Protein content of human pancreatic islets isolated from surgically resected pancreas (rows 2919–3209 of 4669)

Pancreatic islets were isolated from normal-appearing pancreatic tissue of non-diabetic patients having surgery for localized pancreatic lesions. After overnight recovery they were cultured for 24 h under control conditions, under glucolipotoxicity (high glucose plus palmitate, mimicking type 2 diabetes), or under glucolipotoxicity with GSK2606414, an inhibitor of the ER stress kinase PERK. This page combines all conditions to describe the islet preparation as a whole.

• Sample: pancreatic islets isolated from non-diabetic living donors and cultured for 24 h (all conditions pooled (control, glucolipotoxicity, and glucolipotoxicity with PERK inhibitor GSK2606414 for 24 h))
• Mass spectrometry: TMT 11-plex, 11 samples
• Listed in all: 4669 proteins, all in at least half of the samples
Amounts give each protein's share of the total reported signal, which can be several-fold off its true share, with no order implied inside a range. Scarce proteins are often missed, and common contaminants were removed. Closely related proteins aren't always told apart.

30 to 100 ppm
A0A087WZ62 (Mannosyltransferase); A0A3B3ISV5 (Leucine-rich repeat-containing protein 57); AACS (Acetoacetyl-CoA synthetase) [Q86V21]; ABCB8 (Mitochondrial potassium channel ATP-binding subunit) [Q9NUT2]; ACAA1 (3-ketoacyl-CoA thiolase, peroxisomal) [P09110]; ACOT11 (Acyl-coenzyme A thioesterase 11) [Q8WXI4]; ACP2 (Acid phosphatase 2, lysosomal) [A0A5F9ZHR7]; ACTR10 (Actin-related protein 10) [Q9NZ32]; ADD3 (Gamma-adducin) [Q9UEY8]; ADPRH (ADP-ribosylhydrolase ARH1) [P54922]; AKR1B10 (Aldo-keto reductase family 1 member B10) [O60218]; ALOX5 (Polyunsaturated fatty acid 5-lipoxygenase) [P09917]; ANXA9 (Annexin A9) [O76027]; AP1G2 (AP-1 complex subunit gamma-like 2) [O75843]; AP1S1 (Adaptor related protein complex 1 subunit sigma 1) [H7C1E4].
APP (Amyloid-beta precursor protein) [P05067]; ARFIP1 (Arfaptin-1) [P53367]; ARHGAP26 (Rho GTPase-activating protein 26) [Q9UNA1]; ARHGAP35 (Rho GTPase-activating protein 35) [Q9NRY4]; ARHGEF10L (Rho guanine nucleotide exchange factor 10-like protein) [Q9HCE6]; ARHGEF5 (Rho guanine nucleotide exchange factor 5) [A0A2R8YF49]; ARIH1 (E3 ubiquitin-protein ligase ARIH1) [Q9Y4X5]; ARL2 (ADP-ribosylation factor-like protein 2) [P36404]; ARL6IP4 (ADP-ribosylation factor-like protein 6-interacting protein 4) [F8WCT1]; ASAP2 (Arf-GAP with SH3 domain, ANK repeat and PH domain-containing protein 2) [O43150]; ATAD1 (Outer mitochondrial transmembrane helix translocase) [Q8NBU5]; ATG16L1 (Autophagy related 16 like 1) [E7EVC7]; ATG3 (Ubiquitin-like-conjugating enzyme ATG3) [Q9NT62]; ATOX1 (Antioxidant 1 copper chaperone) [E5RIM7]; ATP5ME (ATP synthase F(0) complex subunit e, mitochondrial) [P56385].
ATP6V1H (V-type proton ATPase subunit H) [Q9UI12]; ATP9A (Probable phospholipid-transporting ATPase IIA) [O75110]; ATP9B (Probable phospholipid-transporting ATPase IIB) [O43861]; ATRN (Attractin) [O75882]; BABAM1 (BRISC and BRCA1-A complex member 1) [Q9NWV8]; BAG2 (BAG family molecular chaperone regulator 2) [O95816]; BCL2L2-PABPN1 (BCL2L2-PABPN1 readthrough) [A0A7I2V383]; BDH1 (D-beta-hydroxybutyrate dehydrogenase, mitochondrial) [Q02338]; BICC1 (Protein bicaudal C homolog 1) [Q9H694]; BNIP5 (Protein BNIP5) [P0C671]; BRIX1 (Ribosome biogenesis protein BRX1 homolog) [Q8TDN6]; BTAF1 (TATA-binding protein-associated factor 172) [O14981]; C1RL (Complement C1r subcomponent-like protein) [Q9NZP8]; CA5B (Carbonic anhydrase 5B, mitochondrial) [Q9Y2D0]; CALCOCO1 (Calcium-binding and coiled-coil domain-containing protein 1) [Q9P1Z2].
CAMK1D (Calcium/calmodulin-dependent protein kinase type 1D) [Q8IU85]; CASP3 (Caspase-3) [P42574]; CCDC127 (Coiled-coil domain-containing protein 127) [Q96BQ5]; CCNK (Cyclin-K) [O75909]; CD36 (Platelet glycoprotein 4) [P16671]; CHM (Rab proteins geranylgeranyltransferase component A 1) [P24386]; CIAO1 (Probable cytosolic iron-sulfur protein assembly protein CIAO1) [O76071]; CIRBP (Cold-inducible RNA-binding protein) [Q14011]; CLPTM1 (Putative lipid scramblase CLPTM1) [O96005]; CMPK2 (UMP-CMP kinase 2, mitochondrial) [Q5EBM0]; CMTR1 (Cap-specific mRNA (nucleoside-2'-O-)-methyltransferase 1) [Q8N1G2]; COA3 (Cytochrome c oxidase assembly factor 3 homolog, mitochondrial) [Q9Y2R0]; COG3 (Conserved oligomeric Golgi complex subunit 3) [Q96JB2]; COL4A1 (Collagen alpha-1(IV) chain) [P02462]; COQ9 (Ubiquinone biosynthesis protein COQ9, mitochondrial) [O75208].
CORO1A (Coronin-1A) [P31146]; CPSF7 (Cleavage and polyadenylation specificity factor subunit 7) [Q8N684]; CSK (Tyrosine-protein kinase CSK) [P41240]; CSNK1D (Casein kinase 1 delta) [H7BYT1]; CTBS (Di-N-acetylchitobiase) [Q01459]; CUX1 (Homeobox protein cut-like 1) [P39880]; CWC22 (Pre-mRNA-splicing factor CWC22 homolog) [Q9HCG8]; CYB5R2 (NADH-cytochrome b5 reductase 2) [Q6BCY4]; CYBC1 (Cytochrome b-245 chaperone 1) [Q9BQA9]; DCAF8 (DDB1- and CUL4-associated factor 8) [Q5TAQ9]; DDX24 (ATP-dependent RNA helicase DDX24) [Q9GZR7]; DDX3Y (ATP-dependent RNA helicase DDX3Y) [O15523]; DDX47 (Probable ATP-dependent RNA helicase DDX47) [Q9H0S4]; DDX59 (Probable ATP-dependent RNA helicase DDX59) [Q5T1V6]; DHRS3 (Short-chain dehydrogenase/reductase 3) [O75911].
DHX16 (Pre-mRNA-splicing factor ATP-dependent RNA helicase DHX16) [O60231]; DHX38 (Pre-mRNA-splicing factor ATP-dependent RNA helicase PRP16) [Q92620]; DNAJB2 (DnaJ homolog subfamily B member 2) [P25686]; DNAJC13 (DnaJ homolog subfamily C member 13) [O75165]; DNMT1 (DNA (cytosine-5)-methyltransferase) [A0A7I2V490]; DOP1B (Protein DOP1B) [Q9Y3R5]; DPY19L1 (Dpy-19 like C-mannosyltransferase 1) [A0A1B0GW05]; DYNLL2 (Dynein light chain 2, cytoplasmic) [Q96FJ2]; EFL1 (Elongation factor-like GTPase 1) [Q7Z2Z2]; EIF2D (Eukaryotic translation initiation factor 2D) [P41214]; ELMO3 (Engulfment and cell motility protein 3) [Q96BJ8]; EML3 (EMAP like 3) [B7WPE2]; ENOSF1 (L-fuconate dehydratase) [A0A3F2YNX7]; ENSA (Endosulfine alpha) [Q5T5H1]; ENTPD1 (Ectonucleoside triphosphate diphosphohydrolase 1) [P49961].
EPB41L3 (Band 4.1-like protein 3) [Q9Y2J2]; EPB41L5 (Band 4.1-like protein 5) [Q9HCM4]; ERG28 (Ergosterol biosynthetic protein 28 homolog) [Q9UKR5]; EXOSC10 (Exosome complex component 10) [Q01780]; FAM114A1 (Protein NOXP20) [Q8IWE2]; FAM3B (FAM3 metabolism regulating signaling molecule B) [A8MTF8]; FAM50A (Protein FAM50A) [Q14320]; FAM98C (Protein FAM98C) [Q17RN3]; FBLIM1 (Filamin-binding LIM protein 1) [Q8WUP2]; FBXO2 (F-box only protein 2) [Q9UK22]; FBXO38 (F-box only protein 38) [Q6PIJ6]; FCSK (L-fucose kinase) [Q8N0W3]; FGD4 (FYVE, RhoGEF and PH domain containing 4) [F8VWL3]; FHIP2A (FHF complex subunit HOOK interacting protein 2A) [Q5W0V3]; FOCAD (Focadhesin) [Q5VW36].
FOXK1 (Forkhead box protein K1) [P85037]; FREM2 (FRAS1-related extracellular matrix protein 2) [Q5SZK8]; FTSJ3 (pre-rRNA 2'-O-ribose RNA methyltransferase FTSJ3) [Q8IY81]; G3BP2 (Ras GTPase-activating protein-binding protein 2) [Q9UN86]; GGACT (Gamma-glutamylaminecyclotransferase) [Q9BVM4]; GIMAP1-GIMAP5 (GIMAP1-GIMAP5 readthrough) [A0A087WTJ2]; GLA (Alpha-galactosidase) [A0A3B3IUC4]; GMFB (Glia maturation factor beta) [G3V4P8]; GSK3B ([tau protein] kinase) [A0A7I2YQK0]; GSPT2 (Eukaryotic peptide chain release factor GTP-binding subunit ERF3B) [Q8IYD1]; GTF2A2 (Transcription initiation factor IIA subunit 2) [P52657]; GTF2F1 (General transcription factor IIF subunit 1) [P35269]; GTF3C2 (General transcription factor 3C polypeptide 2) [Q8WUA4]; GTF3C5 (General transcription factor 3C polypeptide 5) [Q9Y5Q8]; H7C417 (Mitochondrial fission process protein 1).
HARS2 (histidine--tRNA ligase) [A0A2R8Y5P7]; HBE1 (Hemoglobin subunit epsilon) [P02100]; HDGFL3 (Hepatoma-derived growth factor-related protein 3) [Q9Y3E1]; HLA-E (HLA class I histocompatibility antigen, alpha chain E) [P13747]; HS2ST1 (Heparan sulfate 2-O-sulfotransferase 1) [Q7LGA3]; IFT27 (Intraflagellar transport protein 27 homolog) [Q9BW83]; IGBP1 (Immunoglobulin-binding protein 1) [P78318]; IMPDH1 (Inosine-5'-monophosphate dehydrogenase 1) [P20839]; INPP4B (phosphatidylinositol-3,4-bisphosphate 4-phosphatase) [E7EQN9]; INPP5A (Inositol polyphosphate-5-phosphatase A) [Q14642]; INTS10 (Integrator complex subunit 10) [Q9NVR2]; IPO8 (Importin-8) [O15397]; JAK1 (Tyrosine-protein kinase JAK1) [P23458]; JCAD (Junctional cadherin 5-associated protein) [Q9P266]; KCTD12 (BTB/POZ domain-containing protein KCTD12) [Q96CX2].
KIF1B (Kinesin family member 1B) [A0A8Q3WLB2]; KIF3B (Kinesin-like protein KIF3B) [O15066]; KPNA6 (Importin subunit alpha-7) [O60684]; LCP1 (Plastin-2) [P13796]; LNPK (Endoplasmic reticulum junction formation protein lunapark) [Q9C0E8]; LRRC41 (Leucine-rich repeat-containing protein 41) [Q15345]; LRSAM1 (Leucine rich repeat and sterile alpha motif containing 1) [A0A6Q8PGB2]; LSG1 (Large subunit GTPase 1 homolog) [Q9H089]; LXN (Latexin) [Q9BS40]; MANBA (Beta-mannosidase) [A0A2R8Y524]; MAP1LC3B2 (Microtubule-associated protein 1 light chain 3 beta 2) [A6NCE7]; MAP2 (Microtubule-associated protein) [A0A669KB77]; MAP2K6 (Dual specificity mitogen-activated protein kinase kinase 6) [P52564]; MAP7D1 (MAP7 domain-containing protein 1) [Q3KQU3]; MAPK13 (Mitogen-activated protein kinase 13) [O15264].
MAPRE3 (Microtubule-associated protein RP/EB family member 3) [Q9UPY8]; MARK2 (Serine/threonine-protein kinase MARK2) [Q7KZI7]; MFAP1 (Microfibrillar-associated protein 1) [P55081]; MKRN2 (RING-type E3 ubiquitin transferase) [A0A7I2V5D2]; MMAA (MMAA protein) [Q495G5]; MMS19 (MMS19 nucleotide excision repair protein homolog) [Q96T76]; MPP1 (55 kDa erythrocyte membrane protein) [Q00013]; MRPL18 (Large ribosomal subunit protein uL18m) [Q9H0U6]; MRPL3 (Mitochondrial ribosomal protein L3) [E7ETU7]; MRPL44 (Large ribosomal subunit protein mL44) [Q9H9J2]; MRPL45 (Mitochondrial ribosomal protein L45) [A0A087X2D5]; MRPS18B (Small ribosomal subunit protein mS40) [Q9Y676]; MRPS23 (Small ribosomal subunit protein mS23) [Q9Y3D9]; MRPS35 (Small ribosomal subunit protein mS35) [P82673]; MSH6 (DNA mismatch repair protein) [A0A8V8TQJ0].
MT-ND2 (NADH-ubiquinone oxidoreductase chain 2) [P03891]; MTR (Methionine synthase) [Q99707]; MTUS1 (Microtubule-associated tumor suppressor 1) [Q9ULD2]; MYH16 (Putative uncharacterized protein MYH16) [Q9H6N6]; NBN (Nibrin) [A0A8V8TM80]; NDUFB11 (NADH dehydrogenase [ubiquinone] 1 beta subcomplex subunit 11, mitochondrial) [Q9NX14]; NDUFB8 (NADH dehydrogenase [ubiquinone] 1 beta subcomplex subunit 8, mitochondrial) [O95169]; NDUFS8 (NADH dehydrogenase [ubiquinone] iron-sulfur protein 8, mitochondrial) [O00217]; NECAP1 (Adaptin ear-binding coat-associated protein 1) [Q8NC96]; NEK9 (NIMA related kinase 9) [A0A7I2V5R1]; NIPBL (Nipped-B-like protein) [Q6KC79]; NLRX1 (NLR family member X1) [Q86UT6]; NME1 (Nucleoside diphosphate kinase A) [P15531]; NMNAT1 (Nicotinamide/nicotinic acid mononucleotide adenylyltransferase 1) [Q9HAN9]; NOC2L (Nucleolar complex protein 2 homolog) [Q9Y3T9].
NOL11 (Nucleolar protein 11) [Q9H8H0]; NOSTRIN (Nostrin) [Q8IVI9]; NT5C2 (5'-nucleotidase, cytosolic II) [A0A6Q8PHP0]; NTPCR (Chromosome 1 open reading frame 57, isoform CRA_a) [Q5TDF0]; NUBPL (Iron-sulfur cluster transfer protein NUBPL) [Q8TB37]; NUDT19 (Acyl-coenzyme A diphosphatase NUDT19) [A8MXV4]; NUDT5 (Nudix hydrolase 5) [A6NFX8]; NUFIP2 (FMR1-interacting protein NUFIP2) [Q7Z417]; NUMB (Protein numb homolog) [P49757]; NUP88 (Nuclear pore complex protein Nup88) [Q99567]; OSBPL2 (Oxysterol-binding protein-related protein 2) [Q9H1P3]; OSTC (Oligosaccharyltransferase complex subunit OSTC) [Q9NRP0]; P2RX4 (P2X purinoceptor 4) [Q99571]; PCDH1 (Protocadherin-1) [Q08174]; PCIF1 (mRNA (2'-O-methyladenosine-N(6)-)-methyltransferase) [Q9H4Z3].
PDE3A (cGMP-inhibited 3',5'-cyclic phosphodiesterase 3A) [Q14432]; PDK4 ([Pyruvate dehydrogenase (acetyl-transferring)] kinase isozyme 4, mitochondrial) [Q16654]; PDPK1 (3-phosphoinositide-dependent protein kinase 1) [O15530]; PEF1 (Peflin) [Q9UBV8]; PFN2 (Profilin-2) [P35080]; PGM5 (Phosphoglucomutase-like protein 5) [Q15124]; PIGO (GPI ethanolamine phosphate transferase 3, catalytic subunit) [Q8TEQ8]; PLEKHA1 (Pleckstrin homology domain-containing family A member 1) [Q9HB21]; POLR3B (DNA-directed RNA polymerase III subunit RPC2) [Q9NW08]; PPM1A (Protein phosphatase 1A) [P35813]; PPP1R10 (Serine/threonine-protein phosphatase 1 regulatory subunit 10) [Q96QC0]; PPP1R2 (Protein phosphatase inhibitor 2) [P41236]; PRPF38B (Pre-mRNA-splicing factor 38B) [Q5VTL8]; PRPH (Peripherin) [P41219]; QPRT (Nicotinate-nucleotide pyrophosphorylase [carboxylating]) [Q15274].
RAB27A (Ras-related protein Rab-27A) [P51159]; RAB32 (Ras-related protein Rab-32) [Q13637]; RAB5B (Ras-related protein Rab-5B) [P61020]; RABL3 (Rab-like protein 3) [Q5HYI8]; RBM10 (RNA-binding protein 10) [P98175]; REXO2 (Oligoribonuclease, mitochondrial) [Q9Y3B8]; RHOT2 (Mitochondrial Rho GTPase 2) [Q8IXI1]; RP2 (Protein XRP2) [O75695]; RPP30 (Ribonuclease P protein subunit p30) [P78346]; RPP40 (Ribonuclease P protein subunit p40) [O75818]; RPRD1B (Regulation of nuclear pre-mRNA domain-containing protein 1B) [Q9NQG5]; RWDD1 (RWD domain-containing protein 1) [Q9H446]; SBF1 (SET binding factor 1) [A0A8I5KY61]; SCAMP2 (Secretory carrier-associated membrane protein 2) [O15127]; SCYL1 (N-terminal kinase-like protein) [Q96KG9].
SCYL2 (SCY1 like pseudokinase 2) [A0A0U1RQQ9]; SDF2 (Stromal cell-derived factor 2) [Q99470]; SDF2L1 (Stromal cell-derived factor 2-like protein 1) [Q9HCN8]; SDF4 (45 kDa calcium-binding protein) [Q9BRK5]; SEL1L3 (Protein sel-1 homolog 3) [Q68CR1]; SERF2 (Small EDRK-rich factor 2) [P84101]; SERPINB2 (Plasminogen activator inhibitor 2) [P05120]; SHARPIN (Sharpin) [Q9H0F6]; SHFL (Shiftless antiviral inhibitor of ribosomal frameshifting protein) [Q9NUL5]; SLC15A4 (Solute carrier family 15 member 4) [Q8N697]; SLC1A5 (Neutral amino acid transporter B(0)) [Q15758]; SLC35B2 (Adenosine 3'-phospho 5'-phosphosulfate transporter 1) [Q8TB61]; SLC35E1 (Solute carrier family 35 member E1) [Q96K37]; SLC4A1AP (Kanadaptin) [Q9BWU0]; SMAD5 (Mothers against decapentaplegic homolog 5) [Q99717].
SMAP (Small acidic protein) [O00193]; SMAP2 (Stromal membrane-associated protein 2) [Q8WU79]; SMG1 (Serine/threonine-protein kinase SMG1) [Q96Q15]; SNRPD3 (Small nuclear ribonucleoprotein Sm D3) [P62318]; SPATA5 (vesicle-fusing ATPase) [A0A6Q8PGU6]; SRSF5 (Serine/arginine-rich splicing factor 5) [Q13243]; ST7 (Suppressor of tumorigenicity 7 protein) [Q9NRC1]; STAM (Signal transducing adapter molecule 1) [Q92783]; SYAP1 (Synapse-associated protein 1) [Q96A49]; SYK (Tyrosine-protein kinase SYK) [P43405]; SYNGR1 (Synaptogyrin-1) [O43759]; SYNRG (Synergin gamma) [Q9UMZ2]; TAB1 (TGF-beta-activated kinase 1 and MAP3K7-binding protein 1) [Q15750]; TAPBPL (Tapasin-related protein) [Q9BX59]; TBC1D4 (TBC1 domain family member 4) [O60343].
TEP1 (Telomerase protein component 1) [Q99973]; TLE1 (Transducin-like enhancer protein 1) [Q04724]; TMEM11 (Transmembrane protein 11, mitochondrial) [P17152]; TMEM63A (Mechanosensitive cation channel TMEM63A) [O94886]; TMEM87A (Transmembrane protein 87A) [Q8NBN3]; TMUB1 (Transmembrane and ubiquitin like domain containing 1) [A0A590UJA9]; TOMM22 (Mitochondrial import receptor subunit TOM22 homolog) [Q9NS69]; TOMM40 (Mitochondrial import receptor subunit TOM40 homolog) [O96008]; TP53RK (EKC/KEOPS complex subunit TP53RK) [Q96S44]; TRRAP (Transformation/transcription domain associated protein) [H0Y4W2]; TUBGCP3 (Gamma-tubulin complex component 3) [Q96CW5]; TXLNG (Gamma-taxilin) [Q9NUQ3]; UBE2D3 (Ubiquitin conjugating enzyme E2 D3) [A0A087WY85]; UBE2K (Ubiquitin-conjugating enzyme E2 K) [P61086]; UBE4A (Ubiquitin conjugation factor E4 A) [Q14139].
UCKL1 (Uridine-cytidine kinase-like 1) [Q9NWZ5]; UFD1 (Ubiquitin recognition factor in ER-associated degradation protein 1) [Q92890]; UROD (Uroporphyrinogen decarboxylase) [P06132]; USP39 (Ubiquitin carboxyl-terminal hydrolase 39) [Q53GS9]; USP47 (Ubiquitin carboxyl-terminal hydrolase 47) [Q96K76]; VPS13A (Intermembrane lipid transfer protein VPS13A) [Q96RL7]; VTI1A (Vesicle transport through interaction with t-SNAREs homolog 1A) [Q96AJ9]; WASHC5 (WASH complex subunit 5) [Q12768]; WBP11 (WW domain-binding protein 11) [Q9Y2W2]; WDFY1 (WD repeat and FYVE domain-containing protein 1) [Q8IWB7]; WDR37 (WD repeat domain 37) [A0A3B3IT47]; WDR55 (WD repeat-containing protein 55) [Q9H6Y2]; WDR6 (WD repeat domain 6) [A0A087X295]; WIPI2 (WD repeat domain phosphoinositide-interacting protein 2) [Q9Y4P8]; WTAP (Pre-mRNA-splicing regulator WTAP) [Q15007].
WWC2 (Protein WWC2) [Q6AWC2]; XPO5 (Exportin-5) [Q9HAV4]; ZNF512 (Zinc finger protein 512) [Q96ME7]; ZNF598 (RING-type E3 ubiquitin transferase) [H3BPG6]; ZPR1 (Zinc finger protein ZPR1) [O75312]; ZYX (Zyxin) [Q15942].